# PA14_67840 (Putative ABC-type amino acid transporter) in Pseudomonas aeruginosa

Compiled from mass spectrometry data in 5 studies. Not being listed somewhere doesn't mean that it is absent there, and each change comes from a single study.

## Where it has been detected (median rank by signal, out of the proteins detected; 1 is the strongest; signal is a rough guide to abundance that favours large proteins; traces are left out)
pellicle biofilm | no. 530 of 1800 (1 study)
cultured cells | no. 1400 of 2800 (3 studies, 1400 to 1800)

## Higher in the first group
Pseudomonas aeruginosa PA14 cultures; SsoPox W263I lactonase vs inactive SsoPox 5A8: 5.6x (n=4)
Pseudomonas aeruginosa PA14 cultures; GcL lactonase vs inactive SsoPox 5A8: 3.7x (n=4)
Pseudomonas aeruginosa PA14 cultures; SsoPox W263I plus GcL lactonases vs inactive SsoPox 5A8: 5.9x (n=4)
Pseudomonas aeruginosa UCBPP-PA14 cells in MOPS minimal medium; transition to carbon starvation (immediately after switch) vs 48 h nitrogen starvation: 1.6x (n=4)
Pseudomonas aeruginosa UCBPP-PA14 cells in MOPS minimal medium; 24 h carbon starvation (after nitrogen starvation) vs 48 h nitrogen starvation: 1.5x (n=4)
Pseudomonas aeruginosa UCBPP-PA14 cells in MOPS minimal medium; nutrient-replete growth vs 48 h nitrogen starvation: 1.9x (n=4)
Pseudomonas aeruginosa PA14 liquid cultures; 6 h vs 1 h of growth: 1.9x (n=4)
Pseudomonas aeruginosa PA14 liquid cultures; 10 h vs 1 h of growth: 2.1x (n=4)